**APZ42_016309 (Protein CASC3), Daphnia magna [A0A165AC38]**

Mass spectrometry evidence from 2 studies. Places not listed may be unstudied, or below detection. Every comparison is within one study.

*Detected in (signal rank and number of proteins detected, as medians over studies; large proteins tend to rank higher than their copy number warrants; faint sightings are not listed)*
  whole organism; rank 660 of 2300 (1 study)
  whole body; rank 1100 of 4400 (1 study)
  gut; rank 1300 of 5000 (1 study)